## BPI – Bactericidal permeability increasing protein in Sus scrofa

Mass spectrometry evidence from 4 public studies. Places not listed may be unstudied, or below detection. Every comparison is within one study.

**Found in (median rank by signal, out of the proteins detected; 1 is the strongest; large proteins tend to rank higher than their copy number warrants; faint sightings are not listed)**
cecum [no. 97 of 3500 (1 study)]
proximal colon [no. 130 of 3500 (1 study)]
ileum [no. 130 of 3300 (1 study)]
distal colon [no. 460 of 3200 (1 study)]
stomach pylorus [no. 730 of 3000 (1 study)]
stomach fundus [no. 650 of 2400 (1 study)]
duodenum [no. 890 of 3500 (1 study)]
jejunum (Sus scrofa domesticus with Porcine epidemic diarrhea virus) [no. 590 of 1300 (1 study)]
jejunum [no. 750 of 1300 (1 study)]
pancreatic ductal organoids [no. 2200 of 8300 (1 study)]

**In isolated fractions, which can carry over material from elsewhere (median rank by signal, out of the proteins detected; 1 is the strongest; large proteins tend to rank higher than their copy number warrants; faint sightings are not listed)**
small intestine, extracellular matrix [no. 200 of 700 (1 study)]

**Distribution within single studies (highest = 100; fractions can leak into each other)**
proximal colon 100, distal colon 72, jejunum 49

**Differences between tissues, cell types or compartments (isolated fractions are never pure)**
jejunum vs proximal colon, in gastrointestinal mucus of adult pig: 1.9× lower (n=3)